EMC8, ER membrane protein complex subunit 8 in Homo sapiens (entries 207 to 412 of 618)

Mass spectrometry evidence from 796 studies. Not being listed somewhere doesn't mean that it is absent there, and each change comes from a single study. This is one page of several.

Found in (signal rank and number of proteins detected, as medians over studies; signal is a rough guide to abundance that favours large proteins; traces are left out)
  BT12 cells | #1600 of 2400 (1 study)
  Ramos cells | #2400 of 5400 (2 studies, 1800 to 3100)
  low-grade serous ovarian carcinoma cell lines | #2500 of 5500 (1 study)
  pancreatic duct-like organoids | #2400 of 5200 (2 studies, 1900 to 2900)
  U937 cells | #2600 of 5800 (5 studies, 1200 to 2900)
  KG-1 cells | #2600 of 6000 (1 study)
  Huh7 xenograft tumor (Homo sapiens with Mus musculus) | #2200 of 4400 (1 study)
  meibomian gland carcinoma cells | #2100 of 3800 (1 study)
  SW480 cells | #2900 of 7400 (6 studies, 2600 to 3600)
  lentoid bodies | #3100 of 8700 (1 study)
  PeTa cells | #2000 of 3700 (1 study)
  cortical organoids | #2400 of 4900 (3 studies, 1900 to 3000)
  SW620 cells | #2800 of 6700 (4 studies, 2100 to 3000)
  MFM223 and MDA-MB-231 cells | #2800 of 6900 (1 study)
  neural stem cells | #3100 of 8400 (2 studies, 2500 to 3800)
  foreskin fibroblasts | #2900 of 7200 (1 study)
  iPSC-derived retinal pigment epithelium | #3000 of 7600 (1 study)
  NCI-H2030 cells | #2600 of 5600 (2 studies, 2400 to 2700)
  T47D cells | #2400 of 4800 (5 studies, 1900 to 3800)
  hTERT RPE-1 cells | #2900 of 7100 (3 studies, 1700 to 3800)
  KM12 cells | #2500 of 5500 (2 studies, 2300 to 2700)
  SEM cells | #3100 of 8100 (1 study)
  HSMM-C3 cells | #2200 of 4100 (1 study)
  K562 cells | #2700 of 6000 (22 studies, middle half 2300 to 3000)
  A549 cells | #2700 of 6400 (23 studies, middle half 2100 to 3200)
  RPE1 cells | #2400 of 5100 (2 studies, 2200 to 2700)
  bladder cancer cell lines | #2400 of 4900 (1 study)
  iPSC-derived dopaminergic neurons | #3200 of 8800 (1 study)
  U251 cells | #2800 of 6600 (2 studies, 2600 to 3000)
  DLD-1 cells | #2600 of 5600 (6 studies, 1900 to 3100)
  ML-2 cells | #2600 of 5800 (1 study)
  brown adipocytes | #1900 of 3100 (1 study)
  anterior lens capsule | #2500 of 5500 (1 study)
  iPSC-derived macrophages | #2500 of 5300 (3 studies, 2100 to 4400)
  MD55A3 cells | #3000 of 7700 (1 study)
  monocyte-derived mature dendritic cells | #2100 of 3800 (1 study)
  HBEC3-KT cells | #2400 of 4600 (1 study)
  HepG2 cells | #2800 of 6700 (17 studies, middle half 2300 to 3100)
  LM2 cells | #3000 of 7400 (1 study)
  patient-derived glioblastoma cells | #2200 of 4100 (1 study)
  SH-SY5Y cells | #3000 of 7500 (12 studies, middle half 2600 to 3500)
  OKF6/TERT1 cells | #2200 of 4100 (1 study)
  SK-N-BE(2) cells | #2800 of 6600 (2 studies, 2000 to 3700)
  pluripotent stem cells | #2600 of 5600 (1 study)
  SUM159PT cells | #2800 of 6400 (2 studies, 2100 to 3500)
  alveolar type 2 epithelial cells | #1800 of 2600 (1 study)
  myoblasts (Homo sapiens with Zika virus) | #2000 of 3300 (1 study)
  MIA PaCa-2 cells | #2700 of 6100 (7 studies, 2500 to 3700)
  T cells | #2100 of 3700 (3 studies, 1500 to 2300)
  QH cells | #2100 of 3500 (1 study)
  HCT116 cells | #2800 of 6100 (22 studies, middle half 2400 to 3200)
  LS174T cells | #2400 of 4700 (2 studies, 1700 to 3100)
  NT2-D1 cells | #2400 of 4800 (1 study)
  rectal cancer | #2200 of 4000 (1 study)
  kidney | #2400 of 4700 (2 studies, 2000 to 2900)
  Ishikawa cells | #2600 of 5400 (2 studies, 2300 to 2900)
  PL-21 cells | #2700 of 5700 (1 study)
  metastatic pancreatic ductal adenocarcinoma tumor | #3000 of 7000 (1 study)
  A549 cells (Homo sapiens with Simian adenovirus Y25 with Severe acute respiratory syndrome coronavirus 2) | #2800 of 6400 (1 study)
  iPSC-derived podocytes | #2100 of 3400 (1 study)
  neutrophils | #2500 of 5000 (1 study)
  stem cell-derived cerebral organoids | #2700 of 5600 (1 study)
  NB4 cells | #2500 of 4900 (2 studies, 2400 to 2600)
  cardiac microtissue | #2100 of 3300 (1 study)
  glioblastoma cells | #3000 of 7200 (3 studies, 2500 to 3500)
  SQ20B cells | #2000 of 3200 (1 study)
  MV4-11 cells | #2900 of 6700 (4 studies, 2300 to 3400)
  liver metastasis | #3000 of 7000 (1 study)
  heart | #2300 of 4200 (1 study)
  bone marrow mesenchymal stem cells | #2700 of 5500 (2 studies, 1900 to 3400)
  pericytes | #2900 of 6500 (1 study)
  BeWo b30 cells | #2300 of 4000 (1 study)
  CD34+ hematopoietic stem/progenitor cells | #3000 of 7000 (1 study)
  heart left ventricle | #3000 of 6800 (2 studies, 2700 to 3300)
  embryonic stem cells | #3100 of 7200 (5 studies, 2300 to 3800)
  D283 Med cells | #3500 of 9600 (1 study)
  RERF-LC-KJ cells | #2100 of 3300 (1 study)
  KGN cells | #2300 of 4100 (3 studies, 2000 to 2500)
  kidney tubular epithelial cells | #3500 of 9200 (1 study)
  dermal fibroblasts | #2600 of 5300 (6 studies, 970 to 3600)
  iPSC-derived neural cells | #3300 of 8300 (1 study)
  lung tumor | #3000 of 6800 (2 studies, 2700 to 3300)
  left atrium | #2600 of 5300 (1 study)
  dermal lymphatic endothelial cells | #2500 of 4600 (1 study)
  ACHN cells | #2100 of 3400 (1 study)
  HUVEC | #2900 of 6500 (5 studies, 2500 to 3800)
  U2OS cells | #2900 of 6500 (14 studies, middle half 2400 to 3200)
  valve interstitial cells | #3200 of 7600 (1 study)
  ARPE-19 cells | #3000 of 6600 (2 studies, 2700 to 3200)
  Hs 578T cells | #2800 of 5800 (1 study)
  cerebral organoids | #3000 of 6800 (5 studies, 2400 to 4200)
  OCI-AML5 cells | #2800 of 5900 (1 study)
  iPSC-derived midbrain dopaminergic neurons | #3000 of 6800 (2 studies, 2700 to 3300)
  intestinal organoid monolayers (Homo sapiens with microbial community) | #2900 of 6300 (1 study)
  SK-MEL-147 cells | #3300 of 8000 (1 study)
  ECRF24 cells | #2100 of 3300 (1 study)
  Panc-1 cells | #3000 of 6600 (5 studies, 1700 to 4000)
  limbal epithelial stem cells | #2400 of 4100 (1 study)
  neuroblastoma cells | #2300 of 3800 (1 study)
  A2780 cells | #3200 of 7600 (2 studies)
  A549-hACE2 cells (Homo sapiens with Severe acute respiratory syndrome coronavirus 2) | #3000 of 6700 (1 study)
  skin fibroblasts | #2500 of 4500 (5 studies, 2100 to 2700)
  A549-hACE2 cells | #3000 of 6700 (1 study)
  HPAC cells | #2900 of 6100 (1 study)
  H4 cells | #2700 of 5100 (1 study)
  SK-OV-3 cells | #2600 of 4800 (3 studies, 2400 to 3300)
  Panc 10.05 cells | #2700 of 5500 (1 study)
  NCI-H292 cells | #2900 of 6000 (1 study)
  pericytes (Homo sapiens with Severe acute respiratory syndrome coronavirus 2) | #3000 of 6500 (1 study)
  monocyte-derived mature dendritic cells (Homo sapiens with Human alphaherpesvirus 2) | #2300 of 3900 (1 study)
  SW48 cells | #2200 of 3400 (1 study)
  fibroblasts | #3100 of 6800 (5 studies, 2100 to 4100)
  hippocampal graft (Homo sapiens with Mus musculus) | #3300 of 7600 (1 study)
  iPSC-derived neurons | #3100 of 6900 (5 studies, 2700 to 4700)
  myoblasts | #2200 of 3400 (1 study)
  HGEK-16 gingival keratinocytes (Homo sapiens with Aggregatibacter actinomycetemcomitans) | #2200 of 3300 (1 study)
  HCCLM3 cells | #2900 of 5800 (1 study)
  SIG-M5 cells | #2900 of 5800 (1 study)
  lung | #2900 of 5800 (5 studies, 2100 to 3800)
  SCaBER cells | #2800 of 5400 (1 study)
  pericytes (Homo sapiens with Human immunodeficiency virus 1 with Severe acute respiratory syndrome coronavirus 2) | #3000 of 6500 (1 study)
  A549 cells (Homo sapiens with Influenza B virus) | #2800 of 5300 (1 study)
  GAMG cells | #3200 of 7000 (2 studies, 2900 to 3500)
  MDA-MB-231 cells | #2600 of 4700 (25 studies, middle half 2100 to 3000)
  Capan-2 cells | #2700 of 4900 (1 study)
  cancer-associated fibroblasts | #3100 of 6700 (2 studies, 2900 to 3400)
  A375 cells | #3000 of 6100 (7 studies, 2400 to 3700)
  colorectal adenoma | #2700 of 5200 (2 studies, 2100 to 3400)
  HGEK-16 gingival keratinocytes | #2100 of 3100 (1 study)
  jejunal mucosa | #3100 of 6400 (1 study)
  KG-1a cells | #3000 of 6000 (1 study)
  pancreatic stroma | #2800 of 5300 (1 study)
  AGS cells | #2800 of 5300 (3 studies, 2500 to 3000)
  cardiac organoids | #2700 of 5000 (2 studies, 1800 to 3600)
  WM239A cells | #3300 of 7200 (1 study)
  HPNE cells | #2700 of 4900 (1 study)
  lung microvascular endothelial cells | #2600 of 4600 (1 study)
  colon | #2600 of 4600 (4 studies, 2100 to 2900)
  UT-7 cells | #3000 of 5900 (1 study)
  induced neurons | #3400 of 7600 (3 studies, 2100 to 4000)
  peripheral blood mononuclear cells | #3100 of 6300 (3 studies, 2400 to 3400)
  high-grade glioma | #2600 of 4600 (1 study)
  adipose-derived stem cells | #2200 of 3100 (1 study)
  A375R cells | #2900 of 5600 (1 study)
  Caco-2 cells (Homo sapiens with Severe acute respiratory syndrome coronavirus 2) | #2800 of 5100 (4 studies, 2400 to 3600)
  A549-ACE2 cells (Homo sapiens with Severe acute respiratory syndrome-related coronavirus) | #2900 of 5700 (1 study)
  MM.1S cells | #3000 of 5900 (5 studies, 2400 to 4100)
  A1847 cells | #2600 of 4400 (1 study)
  cervical squamous cell carcinoma cells | #3100 of 6300 (1 study)
  THP-1 cells | #3100 of 6100 (7 studies, 2000 to 4300)
  HEK293T cells (Homo sapiens with Severe acute respiratory syndrome coronavirus 2) | #2800 of 5200 (1 study)
  A549 cells (Homo sapiens with Human adenovirus C serotype 5) | #2900 of 5600 (1 study)
  SK-N-BE(2)-C cells | #2700 of 4700 (1 study)
  trophectoderm-like cells | #3600 of 8600 (1 study)
  ChiPS4 cells | #2400 of 3900 (1 study)
  NCI-H1650 cells | #2300 of 3300 (1 study)
  MelJuSo cells | #3200 of 6700 (1 study)
  myotubes | #2700 of 4800 (1 study)
  fibroblasts (Homo sapiens with human cytomegalovirus) | #3200 of 6600 (1 study)
  vertebra | #3000 of 5700 (1 study)
  tumor | #3100 of 6200 (1 study)
  cultured adipocytes | #3100 of 6000 (1 study)
  endothelial cells | #2600 of 4300 (1 study)
  bronchial epithelial cells | #2900 of 5500 (1 study)
  TIG-3 cells | #3200 of 6700 (1 study)
  BT-474 cells | #3400 of 7300 (2 studies, 3100 to 3700)
  TEX cells | #3300 of 6800 (1 study)
  HGEK-16 gingival keratinocytes (Homo sapiens with Aggregatibacter aphrophilus) | #2300 of 3300 (1 study)
  LM3 cells | #2900 of 5300 (1 study)
  NALM-6 cells | #3600 of 8100 (1 study)
  prefrontal cortex | #3700 of 8500 (1 study)
  Huh7 cells (Homo sapiens with SARS coronavirus) | #3200 of 6500 (1 study)
  N/TERT keratinocytes | #2700 of 4700 (1 study)
  TT cells | #3600 of 8100 (1 study)
  RCC4 cells | #3200 of 6300 (1 study)
  HMC3 cells | #3600 of 8100 (2 studies, 1900 to 5300)
  pancreatic stellate cells | #2600 of 4200 (1 study)
  HMy2.C1R cells | #3500 of 7700 (1 study)
  medulloblastoma | #3500 of 7700 (2 studies, 2900 to 4200)
  monocyte-derived mature dendritic cells (Homo sapiens with Human alphaherpesvirus 1) | #2500 of 3900 (1 study)
  left ventricle | #3200 of 6100 (2 studies, 2900 to 3400)
  kidney tubulointerstitium | #3300 of 6800 (1 study)
  THP-1 cells (Homo sapiens with Semliki Forest virus) | #2800 of 4900 (1 study)
  OCI-AML3 cells | #2900 of 5200 (2 studies, 2700 to 3100)
  SW1463 cells | #3800 of 8600 (1 study)
  ovarian clear cell carcinoma cells | #3200 of 6100 (1 study)
  osteosarcoma cells | #3400 of 7100 (1 study)
  patient-derived tumoroids | #3300 of 6600 (1 study)
  AsPC-1 cells | #3300 of 6700 (1 study)
  Ewing sarcoma cells | #3500 of 7300 (1 study)
  pluripotent stem cell-derived neurons | #2600 of 4100 (1 study)
  SKM-1 cells | #3200 of 6000 (1 study)
  SK-MEL-239 cells | #2800 of 4700 (1 study)
  monocytes | #2500 of 3900 (1 study)
  HEL92.1.7 cells | #3100 of 5800 (1 study)
  iPSC-derived microglia | #3400 of 6700 (2 studies, 3300 to 3400)
  acute myeloid leukemia cells | #2700 of 4300 (1 study)
  LNCaP AI cells | #3400 of 6700 (1 study)
  HD-MB03 cells | #2700 of 4300 (2 studies, 2300 to 3100)
  AMO-1 cells | #3000 of 5300 (1 study)
  MOLT-4 cells | #3100 of 5600 (2 studies, 2800 to 3300)
  SET-2 cells | #3200 of 5900 (1 study)
  bronchial epithelial cells (Homo sapiens with Severe acute respiratory syndrome-related coronavirus) | #3000 of 5400 (1 study)
  UM-UC-3 cells | #3000 of 5200 (1 study)
  RS4;11 cells | #3200 of 5800 (1 study)
  MOLM-13 cells | #3200 of 5800 (3 studies, 1600 to 3500)